Title: I79_019241, Tapasin in Cricetulus griseus

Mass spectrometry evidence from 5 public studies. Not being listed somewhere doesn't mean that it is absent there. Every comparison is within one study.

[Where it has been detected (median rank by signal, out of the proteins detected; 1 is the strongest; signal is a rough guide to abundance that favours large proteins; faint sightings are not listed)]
CHO-K1GS cells; rank 730 of 4700 (1 study)
CHO-K1 cells; rank 1700 of 3700 (4 studies, 390 to 2600)

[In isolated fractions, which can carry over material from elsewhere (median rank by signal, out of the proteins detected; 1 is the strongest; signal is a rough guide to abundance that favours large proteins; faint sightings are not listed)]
CHO cells, subcellular fractions pooled; rank 1200 of 4600 (1 study)